== Rattus norvegicus Neprilysin (Mme) ==

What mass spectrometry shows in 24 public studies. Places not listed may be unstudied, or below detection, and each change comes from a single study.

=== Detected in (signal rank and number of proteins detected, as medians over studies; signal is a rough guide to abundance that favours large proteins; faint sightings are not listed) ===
urine [rank 22 of 1900 (1 study)]
prostate [rank 130 of 3900 (1 study)]
intestinal fluid [rank 75 of 480 (1 study)]
kidney [rank 470 of 4000 (6 studies, 270 to 2500)]
glomerulus [rank 640 of 6200 (1 study)]
kidney tubules [rank 650 of 5900 (1 study)]
bone marrow mesenchymal stromal cells [rank 780 of 7300 (1 study)]
cochlea [rank 550 of 2000 (1 study)]
lung [rank 910 of 5100 (3 studies, 880 to 1300)]
Sertoli cells [rank 900 of 4400 (1 study)]
biotube graft [rank 950 of 1600 (1 study)]
cardiomyocytes [rank 1900 of 5500 (1 study)]
R28 cells [rank 2000 of 4200 (1 study)]
trigeminal ganglion [rank 2400 of 4800 (1 study)]
liver [rank 2400 of 3700 (1 study)]
spermatocytes [rank 2700 of 4300 (1 study)]
testis [rank 3600 of 5600 (1 study)]
primitive heart tube [rank 4100 of 7100 (1 study)]
heart primordium [rank 4300 of 7200 (1 study)]
neurointermediate lobe of pituitary [rank 4500 of 7400 (2 studies, 3800 to 5200)]

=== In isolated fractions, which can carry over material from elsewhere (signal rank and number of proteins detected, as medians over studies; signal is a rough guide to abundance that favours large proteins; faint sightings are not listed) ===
urine, extracellular vesicles [rank 22 of 410 (1 study)]
L6 myoblasts, membranes [rank 1300 of 6200 (1 study)]

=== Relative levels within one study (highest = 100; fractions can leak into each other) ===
kidney 100, lung 14, testis 2, brain 1
kidney 100, lung 17, skeletal muscle 6, testis 4
microvascular fragment spheroids 100, tumor cell spheroids 49, angiotumoroids 43

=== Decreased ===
angiotumoroids of primary rat breast tumor cells co-cultured with adipose-derived microvascular fragments in low-attachment culture vs spheroids of rat adipose-derived microvascular fragments grown in low-attachment culture; angiotumoroid (tumor cells plus microvascular fragments) vs microvascular fragment spheroid: 2.2× (n=4)
membrane-enriched fraction of rat L6 myoblast cell line differentiated into myotubes; 1 day of differentiation vs undifferentiated myoblasts: 1.3× (n=3)
membrane-enriched fraction of rat L6 myoblast cell line differentiated into myotubes; 3 days of differentiation vs undifferentiated myoblasts: 2× (n=3)
membrane-enriched fraction of rat L6 myoblast cell line differentiated into myotubes; 7-day myotubes vs undifferentiated myoblasts: 1.9× (n=3)

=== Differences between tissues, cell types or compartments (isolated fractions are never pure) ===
Rattus norvegicus; kidney vs lung: 7.7× higher (n=8, technical repeats)
Rattus norvegicus; lung vs kidney: 6.2× lower (n=4)
Rattus norvegicus; leg muscle vs kidney: 16× lower (n=4)
Rattus norvegicus; testis vs kidney: 24× lower (n=4)